# Slmap, Sarcolemmal membrane-associated protein in Drosophila melanogaster

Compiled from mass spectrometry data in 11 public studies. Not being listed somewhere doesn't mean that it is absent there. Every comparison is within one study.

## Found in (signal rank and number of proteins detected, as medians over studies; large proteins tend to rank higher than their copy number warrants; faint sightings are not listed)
• testis	#140 of 5700 (1 study)
• S2R+ cells	#1600 of 4200 (1 study)
• prepupa	#2100 of 6900 (1 study)
• flight muscle	#1300 of 2200 (1 study)
• larva	#2600 of 5100 (2 studies, 1900 to 3300)

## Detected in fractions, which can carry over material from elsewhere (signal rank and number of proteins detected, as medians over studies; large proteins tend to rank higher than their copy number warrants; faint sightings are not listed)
• S2 cells, lipid droplets	#660 of 4100 (1 study)

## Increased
• P. entomophila infection (16 h) vs uninfected, in dissected guts of adult female Drosophila melanogaster: 1.8× (n=5)

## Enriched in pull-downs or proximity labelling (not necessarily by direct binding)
• Golgi Mgat2-TurboID vs lacZ without TurboID, in NeutrAvidin pull-downs of biotinylated proteins from fat body of Drosophila melanogaster larvae 6 h after wing imaginal disc ablation: 7.8× (n=3)
• cytosolic V5-TurboID vs lacZ without TurboID, in NeutrAvidin pull-downs of biotinylated proteins from fat body of Drosophila melanogaster larvae 6 h after wing imaginal disc ablation: 17× (n=3)
• Golgi Mgat2-TurboID vs lacZ without TurboID, in NeutrAvidin pull-downs of biotinylated proteins from fat body of Drosophila melanogaster larvae 0 h after wing imaginal disc ablation: 43× (n=3)
• cytosolic V5-TurboID vs lacZ without TurboID, in NeutrAvidin pull-downs of biotinylated proteins from fat body of Drosophila melanogaster larvae 0 h after wing imaginal disc ablation: 170× (n=3); this study has 3 more such comparisons
• dSTING-MiniTurbo pull-down vs EGFP control, in streptavidin pull-downs of biotinylated proteins from Drosophila S2 cells: 5.3× (n=6)
• MIM-Emerald pull-down vs yw control pull-down, in anti-GFP pull-downs from salivary glands of third instar Drosophila melanogaster larvae: 5.2× (n=4)
• Cmb:GFP with GFP nanobody-TurboID vs flies without Cmb:GFP, in streptavidin pull-downs from testes lysates of Drosophila expressing GFP nanobody-TurboID: 3.4× (n=3)